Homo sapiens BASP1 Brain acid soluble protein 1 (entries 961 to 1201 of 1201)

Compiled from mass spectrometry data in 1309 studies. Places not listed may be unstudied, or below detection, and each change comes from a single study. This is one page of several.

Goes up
day 40 neurons vs undifferentiated iPSCs — human iPSC-derived NGN2-induced glial-free excitatory neurons (igNeurons) differentiated from iPSCs — 25× (n=3)
day 7 of neuronal induction vs undifferentiated iPSCs — human iPSC-derived cells carrying doxycycline-inducible NGN2, cultured feeder-free — 25× (n=3)
day 14 of neuronal induction vs undifferentiated iPSCs — human iPSC-derived cells carrying doxycycline-inducible NGN2, cultured feeder-free — 17× (n=3)
Crohn's disease vs healthy control — intestinal biopsies (ileum or colon) from newly diagnosed, treatment-naive patients and healthy controls — 1.8× (n=67)
day 17 of differentiation vs day 0 — human induced pluripotent stem cells differentiated into keratinocytes in culture — 2.2× (n=5)
day 3 of neuronal differentiation vs undifferentiated iPSCs — human KOLF2.1J iPSCs differentiated into neurons in culture — 3.2× (n=5)
day 7 of neuronal differentiation vs undifferentiated iPSCs — human KOLF2.1J iPSCs differentiated into neurons in culture — 9.8× (n=5)
day 10 of neuronal differentiation vs undifferentiated iPSCs — human KOLF2.1J iPSCs differentiated into neurons in culture — 8× (n=5)
day 14 of neuronal differentiation vs undifferentiated iPSCs — human KOLF2.1J iPSCs differentiated into neurons in culture — 11× (n=5); this study has 2 more such comparisons
day 1 vs day 0 of doxycycline-induced NGN3 differentiation — human NGN3-inducible iPSC-derived neurons (NGN3m line) differentiated in culture — 2.7× (n=3)
day 3 vs day 0 of doxycycline-induced NGN3 differentiation — human NGN3-inducible iPSC-derived neurons (NGN3m line) differentiated in culture — 5.2× (n=3)
day 5 vs day 0 of doxycycline-induced NGN3 differentiation — human NGN3-inducible iPSC-derived neurons (NGN3m line) differentiated in culture — 15× (n=3)
day 5 vs day 3 of doxycycline-induced NGN3 differentiation — human NGN3-inducible iPSC-derived neurons (NGN3m line) differentiated in culture — 2.8× (n=3)
day 9 of differentiation vs day 0 iPSCs — human Ff-I01 iPSCs differentiated into hepatocyte-like cells in 2D culture — 1.8× (n=3)
day 11 of differentiation vs day 0 iPSCs — human Ff-I01 iPSCs differentiated into hepatocyte-like cells in 2D culture — 2× (n=3)
day 13 of differentiation vs day 0 iPSCs — human Ff-I01 iPSCs differentiated into hepatocyte-like cells in 2D culture — 2.8× (n=3)
day 17 of differentiation vs day 0 iPSCs — human Ff-I01 iPSCs differentiated into hepatocyte-like cells in 2D culture — 3× (n=2)
day 21 of differentiation vs day 0 iPSCs — human Ff-I01 iPSCs differentiated into hepatocyte-like cells in 2D culture — 2.1× (n=3)
polyomavirus BK nephropathy vs stable graft function control — formalin-fixed paraffin-embedded kidney transplant biopsies from patients — 9.2× (n=5, technical repeats)
TGF-β1 (72 h) vs untreated — culture medium of human kidney PDGFRβ+ mesenchymal cells — 1.5× (n=3)
severe alcohol-related hepatitis vs healthy liver — RIPA-soluble protein fraction of human liver tissue — 2.3× (n=11)
severe alcohol-related hepatitis vs alcohol-related cirrhosis — RIPA-insoluble protein fraction of human liver tissue — 2.7× (n=11)
day 15 of differentiation vs day 0, wild type — human LUHMES cells differentiated towards neurons in culture — 11× (n=3)
lung adenocarcinoma vs matched adjacent normal lung — surgically resected lung tissue from lung adenocarcinoma patients — 3.6× (n=22)
lung tumor vs normal tumor-adjacent tissue — lung tissue of non-small cell lung cancer patients — 1.9× (n=25)
M1 macrophages vs monocytes — monocyte-derived myeloid cells from healthy human blood donors vs monocytes from healthy human blood donors — 2.2× (n=3)
M2 macrophages vs monocytes — monocyte-derived myeloid cells from healthy human blood donors vs monocytes from healthy human blood donors — 3.2× (n=3)
TGF-β1 (10 days) vs untreated — human MCF10A cells — 2× (n=2)
ruxolitinib vs untreated, both in hypoxia (1% O2) — mitochondria isolated from human MCF-7 cells — 1.6×
STARD7 shRNA knockdown vs control shRNA — human MCF7 breast cancer cells — 3.7× (n=3)
long-term estrogen-deprived (LTED) vs parental, both serum-starved and unstimulated — human MCF7 breast cancer cells — 18× (n=3)
tamoxifen-resistant (TAMR) vs parental, both serum-starved and unstimulated — human MCF7 breast cancer cells — 2.4× (n=3)
long-term estrogen-deprived (LTED) cells in their own estrogen-free medium vs parental cells in normal medium — human MCF7 breast cancer cells — 33× (n=3)
tamoxifen-resistant (TAMR) cells with 4-hydroxytamoxifen vs parental cells in normal medium — human MCF7 breast cancer cells — 2.8× (n=3)
long-term estrogen deprivation vs parental regular medium — human MCF7 breast cancer cells — 28× (n=3)
NEDD4 siRNA knockdown vs control siRNA — human MDA-MB-231 breast cancer cells — 1.4× (n=3)
palbociclib (7 days) vs DMSO, in serum-containing medium — human MDA-MB-231 breast cancer cells — 1.3× (n=2)
palbociclib (7 days) vs DMSO — serum-free culture medium of human MDA-MB-231 breast cancer cells — 2.5× (n=3)
radioresistant vs parental (radiosensitive) — human MDA-MB-231 triple-negative breast cancer cells — 1.6× (n=3)
differentiation time point 10 vs time point 1 — human iPSC-derived patterned motor neurons — 3.9× (n=2)
TGFb1 (20 ng/ml, 5 h) vs untreated, both with SETDB1 knockdown — conditioned medium of immortalized Duchenne muscular dystrophy human myotubes — 1.9× (n=3)
3D neurosphere culture vs 2D monolayer culture — iPSC-derived neural stem cells from human donors — 1.9× (n=5)
day 21 neural stem cells vs day 0 iPSCs — 3D neural stem cell spheroids derived from human SBAD2 iPSCs by neural induction vs human SBAD2 induced pluripotent stem cells — 2.3× (n=5)
CREB knockdown vs control — human neuroblastoma cells — 2.8× (n=3)
day 120 vs day 40 in hSYN1::dTomato+ neurons — hSYN1::dTomato-positive cells FACS-sorted from telencephalic organoids grown from human H9 dual reporter stem cells — 1.4× (n=3)
RMC-7977 (168 h) vs DMSO — human PANC-1 pancreatic cancer cells — 2× (n=3)
pancreatic ductal adenocarcinoma vs normal — formalin-fixed paraffin-embedded pancreas tissue from people — 2.8× (n=9)
cisplatin-induced drug-resistant cells vs parental — single human PC3 prostate cancer cells — 1.9× (n=72)
JNJ-64619178 plus indisulam (96 h) vs DMSO — human PSN1 pancreatic cancer cells — 1.6× (n=8)
day 3 vs day 0 of neuronal induction, 2D culture — human ReNcell neural stem cells differentiated into neurons — 7.7× (n=2)
day 8 vs day 0 of neuronal induction, 2D culture — human ReNcell neural stem cells differentiated into neurons — 7.9× (n=2)
day 18 vs day 0 of neuronal induction, 2D culture — human ReNcell neural stem cells differentiated into neurons — 7.4× (n=2)
day 3 vs day 0 of neuronal induction, 3D culture — human ReNcell neural stem cells differentiated into neurons — 2.9× (n=2); this study has 2 more such comparisons
10 µM TBBPA vs DMSO (8 days) — in vitro differentiated human SGBS adipocytes — 1.7× (n=4)
differentiated vs undifferentiated, wild type — human SH-SY5Y neuroblastoma cells — 8.2× (n=3)
FT671 vs DMSO, undifferentiated — human SH-SY5Y neuroblastoma cells — 9.1× (n=3)
retinoic acid in 10% FBS for 6 days vs undifferentiated — human SH-SY5Y neuroblastoma cells — 1.9× (n=3)
retinoic acid then retinoic acid plus TPA in 10% FBS for 6 days vs undifferentiated — human SH-SY5Y neuroblastoma cells — 1.6× (n=3)
retinoic acid in 3% FBS for 6 days vs undifferentiated — human SH-SY5Y neuroblastoma cells — 1.8× (n=3)
retinoic acid then retinoic acid plus TPA in 3% FBS for 6 days vs undifferentiated — human SH-SY5Y neuroblastoma cells — 1.5× (n=3)
500 nM decitabine vs untreated — human SKOV3-IP1 ovarian cancer cells — 1.6× (n=3)
periprosthetic joint infection vs non-infectious arthroplasty failure — sonicate fluid from arthroplasty components removed at revision surgery from people — 2× (n=24)
day 60 vs day 40 — intact dorsal forebrain-enriched telencephalic organoids grown from human H9 embryonic stem cells — 1.5× (n=3)
day 90 vs day 60 — intact dorsal forebrain-enriched telencephalic organoids grown from human H9 embryonic stem cells — 1.5× (n=3)
M1 polarisation (IFN-γ and LPS) vs unpolarised M0 — serum-free conditioned medium from PMA-differentiated human THP-1 macrophages — 1.6× (n=3)
PMA-differentiated M0 macrophages vs undifferentiated THP-1 monocytes — PMA-differentiated human THP-1 macrophages vs human THP-1 cells — 1.7× (n=3)
2% DMSO vs N2B27 medium without DMSO — human naive pluripotent stem cells differentiated in 2D culture toward trophectoderm — 2.2×
temozolomide for 6 days vs untreated — human U251 glioblastoma cells under continuous temozolomide treatment — 5.5× (n=5)
temozolomide for 10 days vs untreated — human U251 glioblastoma cells under continuous temozolomide treatment — 8.7× (n=5)
temozolomide for 13 days vs untreated — human U251 glioblastoma cells under continuous temozolomide treatment — 6.2× (n=5)
temozolomide for 21 days vs untreated — human U251 glioblastoma cells under continuous temozolomide treatment — 3× (n=5)
prostratin vs untreated — human U937 promonocytic cells — 1.3× (n=3)
TBXT-inhibiting DARPin D4 vs control DARPin E3_5, both with non-targeting sgRNA — human UM-Chor1 chordoma cells expressing Cas9 — 1.8× (n=3)
TBXT-inhibiting DARPin D4 vs control DARPin E3_5, both with IGFBP3 knockout — human UM-Chor1 chordoma cells expressing Cas9 — 2× (n=3)
CKD stage 3 vs healthy controls — urine of adult people — 3.2× (n=6)
CKD stage 5 vs healthy controls — urine of adult people — 5.5× (n=6)
CKD stage 5 vs CKD stage 1 — urine of adult people — 3.6× (n=9)
fibroid vs myometrium — uterine fibroid tissue from women undergoing surgery vs uterine myometrium tissue from women undergoing surgery for uterine fibroids — 1.9× (n=39)
reconditioning with whole blood vs decellularized — tissue-engineered human veins — 5× (n=15)

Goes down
long-term zinc treatment vs untreated — human 22Rv1 prostate cancer cells — 13× (n=3)
22Rv1 prostate cancer cells vs benign RWPE-1 cells, both in MEM — human 22Rv1 prostate cancer cells vs human RWPE-1 benign prostate epithelial cells — 13× (n=3)
adrenocortical tumour vs normal adrenal tissue — adrenal gland tissue from children — 3× (n=32)
EBV infection (4 days) vs uninfected — primary B cells isolated from human peripheral blood and cultured — 2.7× (n=3)
EBV infection (7 days) vs uninfected — primary B cells isolated from human peripheral blood and cultured — 2.4× (n=3)
EBV infection (14 days) vs uninfected — primary B cells isolated from human peripheral blood and cultured — 2.2× (n=3)
EBV infection (28 days) vs uninfected — primary B cells isolated from human peripheral blood and cultured — 2.3× (n=3)
AML1-ETO-positive vs AML1-ETO-negative AML — CD34+ bone marrow cells from adults with acute myeloid leukemia — quantified only in AML1-ETO negative (n=4)
schizophrenia patient-derived vs healthy control-derived — cerebral organoids (35-40 days in vitro) differentiated from human induced pluripotent stem cells — 1.6× (n=8)
subarachnoid hemorrhage vs control — cerebrospinal fluid from human patients — 2× (n=4)
L37AY40A mutant anastellin (30 µM, 24 h) vs untreated — conditioned basal media from primary human coronary artery smooth muscle cells — 3× (n=3)
P2 + P5 peptides vs untreated — secreted proteins in serum-free culture supernatant of primary human dermal fibroblasts — quantified only in control (n=3)
rosiglitazone vs solvent control — adipocytes differentiated in culture from stromal vascular fraction cells of human subcutaneous adipose tissue — 6× (n=7)
UVA irradiation (7 days) vs unirradiated — primary normal human epidermal keratinocytes (NHEK) expanded in culture — 1.6× (n=3)
ADAM12S overexpression vs ZsGreen control — human H1688 small cell lung cancer cells stably expressing ZsGreen — 12× (n=3)
AAV5 triple transfection (72 h) vs mock transfection — human FreeStyle 293-F (HEK293) suspension cells — 1.9× (n=3)
E326K GCase overexpression vs empty vector — human Flp-In T-REx HEK293 cells inducibly expressing V5-FLAG-tagged GCase or empty vector — 1.8× (n=2)
FAM134A/B/C triple knockout vs wild type — day-12 induced neurons derived from human H9 embryonic stem cells — 2× (n=3)
FAM134A/B/C and TEX264 quadruple knockout vs wild type — day-12 induced neurons derived from human H9 embryonic stem cells — 2.2× (n=3)
FAM134A/B/C, TEX264 and CCPG1 quintuple knockout vs wild type — day-12 induced neurons derived from human H9 embryonic stem cells — 1.7× (n=3)
ATG12 knockout vs wild type — human H9 embryonic stem cell-derived induced neurons at day 20 of differentiation — 1.7× (n=4)
iPSC 201B7 vs parental dermal fibroblasts — human induced pluripotent stem cells 201B7 vs human dermal fibroblasts HDF1388 in culture — 2.1× (n=3)
JC polyomavirus infection (day 21) vs mock infection — small extracellular vesicles from the supernatant of human iPSC-derived astrocytes — 2× (n=4)
passage 0 vs day 17 of differentiation — human induced pluripotent stem cells differentiated into keratinocytes in culture — 4.5× (n=5)
chromophobe renal cell carcinoma tumour vs adjacent healthy kidney tissue — adjacent non-tumour kidney tissue from patients with chromophobe renal cell carcinoma — 3.9× (n=10)
differentiation day 4 (96 h) vs proliferating myoblasts (day -1) — immortalized human KM155C25 skeletal muscle satellite cells — 1.4× (n=3)
hepatocellular carcinoma tumor vs adjacent non-tumor tissue — liver tissue from patients with hepatocellular carcinoma — 2.4× (n=124)
LNCaP prostate cancer cells vs benign RWPE-1 cells, both in MEM — human LNCaP prostate cancer cells vs human RWPE-1 benign prostate epithelial cells — quantified only in RWPE-1 MEM (n=3)
fibrotic honeycomb airways vs non-fibrotic control airways — airway cells laser-microdissected from human lung tissue sections — 2.1× (n=6)
hypoxia (1% O2) vs normoxia — mitochondria isolated from human MCF-7 cells — 2.2×
wild-type COX4I1 cDNA vs empty vector — mitochondria isolated from COX4I1-knockout human MOLM-13 leukemia cells — 1.8× (n=3)
IGF1 supplementation vs none, day 3 of differentiation — primary human myotubes differentiated in culture from skeletal muscle myoblasts in serum-free medium — 1.6× (n=4)
IGF1 supplementation vs none, day 5 of differentiation — primary human myotubes differentiated in culture from skeletal muscle myoblasts in serum-free medium — 1.6× (n=4)
IGF1 supplementation vs none, day 10 of differentiation — primary human myotubes differentiated in culture from skeletal muscle myoblasts in serum-free medium — 1.5× (n=4)
HPV8-E7 wild type vs empty vector — culture supernatant of human N/TERT keratinocytes grown on fibronectin — quantified only in empty vector (n=6)
amyotrophic lateral sclerosis vs control — post-mortem olfactory bulb of human adults — 4.8× (n=8)
doxycycline-induced CDS2 knockout vs DMSO vehicle — human OMM2.5 uveal melanoma cells expressing Cas9 with a doxycycline-inducible CDS2 sgRNA — 1.4× (n=3)
100 nM IMP1088 for 18 h vs DMSO — membrane proteins enriched by Triton X-114 phase separation from human P493-6 cells — 8.7× (n=4)
day 59 duct-like organoids vs day 13 pancreatic progenitors — pancreatic cells differentiated in vitro from human embryonic stem cell line HUES8 — 2.9× (n=3)
PC3 prostate cancer cells vs benign RWPE-1 cells, both in MEM — human PC3 prostate cancer cells vs human RWPE-1 benign prostate epithelial cells — 1.6× (n=3)
olaparib plus abiraterone (24 h) vs untreated — patient-derived organoids from metastatic prostate cancer (line B110L) — 1.5× (n=2)
olaparib plus abiraterone vs olaparib alone (24 h) — patient-derived organoids from metastatic prostate cancer (line B110L) — 1.6× (n=2)
12 h after enzymatic dissociation vs undissociated monolayer — human induced pluripotent stem cell-derived retinal pigment epithelium monolayers — 1.8× (n=3)
48 h after enzymatic dissociation vs undissociated monolayer — human induced pluripotent stem cell-derived retinal pigment epithelium monolayers — 2.8× (n=3)
6 months after non-surgical periodontal treatment vs before treatment — saliva of adults with stage III grade C periodontitis — 1.9× (n=10)
heterozygous USP7 knockout vs wild type, differentiated — human SH-SY5Y neuroblastoma cells — 39× (n=3)
7 days after wounding vs 1 day after wounding — full-thickness skin biopsies from leg wounds of healthy older adults — 1.5× (n=14)
MZ1-resistant vs parental — human SUM159 breast cancer cells — 1.7× (n=4)
postoperative leakage vs no leakage, day 1 after surgery — postoperative abdominal drain fluid from patients after pancreatic surgery — 1.7× (n=14)
prostratin vs untreated — human U1 promonocytic cells latently infected with HIV-1 — 1.5× (n=3)
U266 EVs vs MM.1s EVs — extracellular vesicles from human U266 multiple myeloma cells vs extracellular vesicles from human MM.1s multiple myeloma cells — 37× (n=3)
recipients 4 weeks after transplantation vs donors before transplantation — urine of people in living kidney transplantation — 1.6× (n=23)
etoposide-resistant WERI-ETOR vs parental WERI-RB1 — human WERI-RB1 retinoblastoma cells — 9.4× (n=5)
MS chronic inactive lesion vs control white matter — laser-microdissected formalin-fixed post-mortem human brain tissue — 4.1× (n=3)

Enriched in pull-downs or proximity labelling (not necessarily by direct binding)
wild-type KRAS PhastID pull-down vs no-bait control — PhastID proximity-labeling streptavidin pull-downs from human A549 cells — 14× (n=3)
KRAS G12D PhastID pull-down vs no-bait control — PhastID proximity-labeling streptavidin pull-downs from human A549 cells — 12× (n=3)
KRAS G12V PhastID pull-down vs no-bait control — PhastID proximity-labeling streptavidin pull-downs from human A549 cells — 3.1× (n=3)
CD9-TurboID vs cytosolic TurboID, 30 min biotin — streptavidin pull-downs of biotinylated proteins from CD9-knockout human A549 lung epithelial cells — 2.3× (n=3)
CD9-TurboID vs cytosolic TurboID, 60 min biotin — streptavidin pull-downs of biotinylated proteins from CD9-knockout human A549 lung epithelial cells — 3.2× (n=3)
CD9-TurboID vs cytosolic TurboID, 240 min biotin — streptavidin pull-downs of biotinylated proteins from CD9-knockout human A549 lung epithelial cells — 4.2× (n=3)
biotin vs no biotin in MyrPalm-BirA* cells — streptavidin pull-downs from human cells expressing MyrPalm-BirA* — 8× (n=4)
MyrPalm-BirA* with biotin vs non-targeted BirA* — streptavidin pull-downs from human cells expressing MyrPalm-BirA* vs streptavidin pull-downs from human cells expressing BirA* — quantified only in MyrPalm plus biotin (n=3)
biotin vs no biotin in MyrPalm-BirA* cells — streptavidin pull-downs from sucrose-gradient fractions of human cells expressing MyrPalm-BirA* — quantified only in MyrPalm plus biotin (n=3)
MyrPalm-BirA* with biotin vs non-targeted BirA* — streptavidin pull-downs from sucrose-gradient fractions of human cells expressing MyrPalm-BirA* vs streptavidin pull-downs from sucrose-gradient fractions of human cells expressing BirA* — quantified only in MyrPalm plus biotin (n=2)
Kir2.1 wild-type BioID vs transmembrane control BioID — BirA*-FLAG bait BioID streptavidin pull-downs from human Flp-In T-REx 293 cells — 6.9× (n=3)
AXL-BirA-HA pull-down vs BirA-HA alone, both not stimulated — BioID streptavidin pull-downs from human HEK293 cells — quantified only in AXL bait (n=3)
P44L HA-N-MYC pull-down vs control pull-down — anti-HA pull-downs from human HEK293 cells — 2.8× (n=2)
DOR-APEX2 pull-down vs cytoplasmic GFP-APEX2 pull-down, both with non-targeting siRNA — streptavidin pull-downs of APEX2-biotinylated proteins from human HEK293 Flp-In cells — 4.1× (n=3)
LYN-miniTurbo pull-down vs GFP-miniTurbo, both DMSO — streptavidin pull-downs of miniTurbo proximity labelling in human Flp-In T-REx 293 cells — 11× (n=3)
AMP-Rlig1 pull-down vs bead control, unstressed cells — pull-downs with recombinant AMP-Rlig1 from lysates of human HEK293 Rlig1-knockout cells vs pull-downs with beads alone from lysates of human HEK293 Rlig1-knockout cells — 39× (n=3)
K57A-Rlig1 pull-down vs bead control, menadione-treated cells — pull-downs with recombinant K57A-Rlig1 from lysates of human HEK293 Rlig1-knockout cells vs pull-downs with beads alone from lysates of human HEK293 Rlig1-knockout cells — 360× (n=3)
AFG3L2-His pull-down vs cells without His-tagged bait — anti-His pull-downs from human HEK293T Flp-In T-REx cells after DSP cross-linking and digitonin lysis — 2.4× (n=4)
BRG1 immunoprecipitation vs IgG control — nuclear extracts of human embryonic stem cell-derived retinal pigmented epithelium (hES-RPE) cells — quantified only in BRG1 IP (n=3)
anti-AAK1 IP from wild-type vs AAK1 knockout cells — anti-AAK1 immunoprecipitates from human hTERT RPE1 cells — 6.2× (n=4)
CDK5RAP2 pull-down vs no-antibody control — centrosome-bait immunoprecipitates from iPSC-derived human neurons (day 40) — quantified only in CDK5RAP2 (n=4)
MSLN immunoprecipitation in wild-type vs MSLN knockout cells — anti-mesothelin immunoprecipitates from human NOMO-1 acute myeloid leukemia cells — 3.9× (n=5)
anti-BOLL pull-down vs IgG control pull-down — immunoprecipitates from oocyte-like cells differentiated from human H9 embryonic stem cells with BMP4 and BOLL overexpression — 17× (n=2)
FLAG-KANSL2 pull-down vs parental cells without tag — anti-FLAG pull-downs from human THP1 cells — 2.4× (n=4)
FLAG-KAT8 pull-down vs parental cells without tag — anti-FLAG pull-downs from human THP1 cells — 2.2× (n=4)
FRS2-APEX2 pull-down vs FRS2-mNeonGreen no-APEX control, in serum-free medium — streptavidin pull-downs of biotin-phenol-labeled proteins from human UW228 medulloblastoma cells expressing FRS2 fusions — quantified only in APEX2 serum-free (n=3)

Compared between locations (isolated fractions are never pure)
embryonal carcinoma cells vs foreskin fibroblasts — Homo sapiens — 2.5× lower (n=3)
adipocyte-fraction EVs vs stromal vascular fraction EVs — Homo sapiens extracellular vesicles — 6.4× lower (n=11)
primary adipocytes vs stromal vascular fraction — Homo sapiens — 12× lower (n=7)
amniotic mesenchymal stem cell medium vs amniotic epithelial cell medium — Homo sapiens culture medium — quantified only in hAMSC medium (n=3)
EV-rich SEC fraction vs bulk protein SEC fraction — Homo sapiens ascites — 30× higher (n=12)
density fraction 4 (endo-lysosomal-enriched EVs) vs fraction 1 (plasma membrane-enriched EVs) — extracellular vesicles isolated by density gradient from postmortem brain tissue of individuals with Alzheimer's disease — 3.3× lower (n=8)
density fraction 7 (mitochondria-enriched EVs) vs fraction 4 (endo-lysosomal-enriched EVs) — extracellular vesicles isolated by density gradient from postmortem brain tissue of individuals with Alzheimer's disease — 2.2× lower (n=8)
density fraction 8 vs fraction 1 — extracellular vesicles isolated by density gradient from postmortem brain tissue of individuals with Alzheimer's disease — 7.1× lower (n=5)
immune-enriched vs tumor-enriched cellular neighborhood — archival FFPE triple-negative breast cancer tissue, laser-microdissected cellular neighborhoods — 4.3× higher (n=4)
CAF secretome vs colorectal cancer cell secretome — Homo sapiens culture medium — 5.7× higher (n=9)
P1 subpopulation vs unfractionated bulk sEVs — Homo sapiens cardiac progenitor cells extracellular vesicles — 2.8× higher (n=4)
P2 subpopulation vs unfractionated bulk sEVs — Homo sapiens cardiac progenitor cells extracellular vesicles — 3.9× lower (n=4)
P3 subpopulation vs unfractionated bulk sEVs — Homo sapiens cardiac progenitor cells extracellular vesicles — 6.2× lower (n=4)
P1 vs P2 subpopulation — small extracellular vesicles from human cardiac progenitor cell cultures, SEC-separated — 12× higher (n=4)
CD8+ T cells vs B cells — Homo sapiens — quantified only in B cells (n=4)
isolated cerebral vessels vs bulk cortical tissue — cortical brain tissue of healthy adult humans — 2.7× lower (n=4)
extracellular vesicles vs input CSF — Homo sapiens cerebrospinal fluid — 2.4× lower (n=2, technical repeats)
nucleus vs cytoplasm in mock-infected cells — Homo sapiens cultured cells — 12× higher (n=4)
cultured fibroblasts vs cultured keratinocytes — Homo sapiens — 3.2× lower (n=5)
embryonic stem cells vs foreskin fibroblasts — Homo sapiens — 2.1× lower (n=3)
fibroblasts vs embryonic stem cells — Homo sapiens — 1.6× higher (n=3)
fibroblastic focus vs adjacent alveoli — Homo sapiens — 3.2× higher (n=6)
fibroblastic foci vs IPF alveoli — laser-capture microdissected formalin-fixed lung tissue from humans — 11× higher (n=12)
fibroblasts vs iPSCs — Homo sapiens — 5.3× higher (n=3)
foreskin fibroblasts vs HS980 embryonic stem cells — Homo sapiens — 1.4× higher (n=3)
HBMEC/ciB vs hCMEC/D3 plasma membrane — Homo sapiens plasma membrane — 3.1× lower (n=3)
hepatic stellate cells vs hepatocytes — Homo sapiens — 130× higher (n=3)
HepG2 cells vs PH5CH hepatocytes — Homo sapiens — 2200× lower (n=3)
HLE cells vs PH5CH hepatocytes — Homo sapiens — 2.1× lower (n=3)
HT-29 cells vs iPSCs — Homo sapiens — 11× lower (n=3)
hiPS cells vs HEK293 cells, both carrying inducible KRAB-dCas9 — Homo sapiens — 6.8× higher (n=3)
neurites vs somata, wild-type ZNF804A — Homo sapiens iPSC-derived cortical neurons — 1.7× higher (n=5)
KURAMOCHI vs OVSAHO cells — Homo sapiens — 6.5× higher (n=6)
KURAMOCHI vs NIHOVCAR3 cells — Homo sapiens — 11× higher (n=6)
KURAMOCHI vs CAOV3 cells — Homo sapiens — 2.1× higher (n=6)
liver sinusoidal endothelial cells vs hepatocytes — Homo sapiens — 32× higher (n=3)
low-density vs normal-density neutrophils, both from G-CSF-treated donors — Homo sapiens — 2.1× lower (n=6)
MoVes vs small EVs — extracellular vesicles from human MDA-MB-231 breast cancer cells — 2.3× lower (n=3)
monocytes vs CD8+ T cells — Homo sapiens — quantified only in Monocytes (n=4)
hSYN1::dTomato+ neurons vs SOX2::EGFP+ progenitors at day 40 — Homo sapiens — 1.6× higher (n=3)
hSYN1::dTomato+ neurons vs SOX2::EGFP+ progenitors at day 90 — Homo sapiens — 1.3× higher (n=3)
hSYN1::dTomato+ neurons vs SOX2::EGFP+ progenitors at day 120 — Homo sapiens — 1.8× higher (n=3)
stroma vs tumor epithelium — Homo sapiens — 5.2× higher (n=15)
PC3 vs 22RV1 cells, both vehicle controls in full medium — Homo sapiens — 14× higher (n=2)
RKO cells vs iPSCs — Homo sapiens — 72× lower (n=3)
SCC-25 cells vs HSC-6 cells — Homo sapiens — 1.7× higher (n=3)
skull vs pelvis — Homo sapiens — 2.3× higher (n=15)
tumor cell compartment vs stroma compartment, primary tumor — Homo sapiens — 4.1× higher (n=12)
extracellular vesicles vs whole cell lysate — Homo sapiens trophectoderm stem cells — 4× higher (n=6)
whole adipose tissue vs stromal vascular fraction — Homo sapiens — 2.2× lower (n=7)
purified myelin vs white matter homogenate — Homo sapiens white matter — 4.3× lower (n=2)
ZR-75 exosomes vs MCF7 exosomes — Homo sapiens extracellular vesicles — 8.5× lower (n=4)

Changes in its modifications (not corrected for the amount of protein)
K18 acetylation (P80723): MS-275 (3 µM, 24 h) vs untreated — human HAP1 cells — 1.4× higher (n=3)
K18 acetylation (P80723): HDAC3 knockout with catalytically inactive HDAC3 vs wild type — human HAP1 cells — 1.8× lower (n=3)
K52 ubiquitination (GlyGly-Lys) (P80723): SARS-CoV-2 infection (24 h) vs mock — human A549-ACE2 cells — 1.7× higher (n=4)
K57 acetylation (P80723): MS-275 (3 µM, 24 h) vs untreated — human HAP1 cells — 1.4× higher (n=3)
S142 phosphorylation (P80723): 10% serum (10 min) vs untreated — human cardiac myocytes (HCM) in culture — 15× higher (n=4)
S164 phosphorylation (P80723): CT45 siRNA vs control siRNA, carboplatin — human 59M ovarian cancer cells — 1.8× lower (n=4)
S164 phosphorylation (P80723): vvDD-IL2 vaccinia virus infection vs mock — human PANC-1 pancreatic carcinoma cells — 1.8× lower (n=4)
S164 phosphorylation (P80723): 2 µM rosiglitazone vs solvent control — differentiated human SGBS adipocytes at day 12 — 4.9× lower (n=4)
S164 phosphorylation (P80723): differentiated adipocytes (solvent) vs preadipocytes — differentiated human SGBS adipocytes at day 12 vs human SGBS preadipocytes — 4.2× higher (n=4)
S164 phosphorylation (P80723): SCF (30 min) vs untreated — human skin-derived mast cells cultured from skin — 4.9× lower (n=3)
S164 phosphorylation (P80723): SCF (30 min) vs untreated — human skin-derived mast cells cultured from foreskin tissue — 4.9× lower (n=3)
S164 phosphorylation (P80723): 8 days vs 0 min of differentiation — human pluripotent stem cells differentiating into cerebral organoids — 1.5× higher (n=4)
S172 and/or S176 phosphorylation (P80723): monkeypox virus infection (24 h) vs mock — human foreskin fibroblast HFF-1 cells — 1.7× higher (n=5)
S177 phosphorylation (P80723): kinase-dead DYRK1A(K188R)-SFB vs wild-type DYRK1A-SFB overexpression — human RPE-1 retinal pigment epithelial cells — 1.3× lower (n=4)
S195 phosphorylation (P80723): 4 days vs 0 min of differentiation — human pluripotent stem cells differentiating into cerebral organoids — 1.6× lower (n=4)
S195 and/or T196 phosphorylation (P80723): 2 µM rosiglitazone vs solvent control — differentiated human SGBS adipocytes at day 12 — 4.3× lower (n=4)
S195 and/or T196 phosphorylation (P80723): differentiated adipocytes (solvent) vs preadipocytes — differentiated human SGBS adipocytes at day 12 vs human SGBS preadipocytes — 2× higher (n=4)
S205 phosphorylation (P80723): 30 min anti-IgM stimulation vs unstimulated, both with DMSO solvent — human BL-2 Burkitt lymphoma cells — 1.4× higher (n=2)
S205 phosphorylation (P80723): 10% serum (10 min) vs untreated — human cardiac myocytes (HCM) in culture — 1.8× higher (n=4)
S219 phosphorylation (P80723): vvDD-IL2 vaccinia virus infection vs mock — human PANC-1 pancreatic carcinoma cells — 2.4× higher (n=4)
T162 phosphorylation (P80723): 2 µM rosiglitazone vs solvent control — differentiated human SGBS adipocytes at day 12 — 4.6× lower (n=4)
T162 phosphorylation (P80723): differentiated adipocytes (solvent) vs preadipocytes — differentiated human SGBS adipocytes at day 12 vs human SGBS preadipocytes — 4.4× higher (n=4)
T196 phosphorylation (P80723): okadaic acid vs untreated — human retinal pigment epithelial cells — 1.3× higher (n=3)
T31 phosphorylation (P80723): vvDD-IL2 vaccinia virus infection vs mock — human PANC-1 pancreatic carcinoma cells — 1.5× lower (n=4)
T31 phosphorylation (P80723): SCF (8 min) vs untreated — human skin-derived mast cells cultured from skin — 1.9× lower (n=3)
T31 phosphorylation (P80723): SCF (30 min) vs untreated — human skin-derived mast cells cultured from skin — 2.8× lower (n=3)
T31 phosphorylation (P80723): SCF (8 min) vs untreated — human skin-derived mast cells cultured from foreskin tissue — 1.9× lower (n=3)
T31 phosphorylation (P80723): SCF (30 min) vs untreated — human skin-derived mast cells cultured from foreskin tissue — 2.8× lower (n=3)
T31 and/or T36 phosphorylation (P80723): 2 µM rosiglitazone vs solvent control — differentiated human SGBS adipocytes at day 12 — 11× lower (n=4)
T36 phosphorylation (P80723): 8 days vs 0 min of differentiation — human pluripotent stem cells differentiating into cerebral organoids — 2.5× higher (n=4)